== Bacillus subtilis nrdF Ribonucleoside-diphosphate reductase subunit beta ==

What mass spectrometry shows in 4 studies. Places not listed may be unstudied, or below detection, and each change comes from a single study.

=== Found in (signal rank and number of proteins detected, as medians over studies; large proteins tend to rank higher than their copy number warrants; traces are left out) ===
  cultured cells; no. 400 of 1800 (3 studies, 390 to 600)
  pellicle biofilm; no. 470 of 2500 (1 study)

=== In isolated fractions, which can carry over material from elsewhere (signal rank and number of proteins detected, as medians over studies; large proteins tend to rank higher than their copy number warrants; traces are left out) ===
  cultured cells, soluble fraction; no. 310 of 1700 (1 study)

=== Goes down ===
  3% ethanol (60 min) vs untreated [Bacillus subtilis PY79 wild-type cells]: 1.9× (n=3)
  3% ethanol (60 min) vs untreated, in stressosome deletion strain [Bacillus subtilis PY79 cells with clean deletion of rsbRA-rsbS and all other stressosome components]: 2.2× (n=3)
  3% ethanol (60 min) vs untreated, in rsbRA/rsbS stop-codon strain [Bacillus subtilis PY79 cells with stop codons in rsbRA and rsbS and deletion of other stressosome components]: 2.3× (n=3)
  60 min at 54 °C vs before heat shock, wild type [Bacillus subtilis cultures grown in LB medium at 37 °C]: 2.2× (n=3)
  transition phase vs late exponential phase, wild type [Bacillus subtilis 168 cells grown in LB]: 2× (n=4)
  transition phase vs late exponential phase, ymcA deletion [Bacillus subtilis 168 cells grown in LB]: 1.7× (n=4)
  20 h vs 8 h of biofilm growth [pellicle biofilm of Bacillus subtilis NCIB 3610]: 2.1× (n=3)
  32 h vs 8 h of biofilm growth [pellicle biofilm of Bacillus subtilis NCIB 3610]: 2.6× (n=3)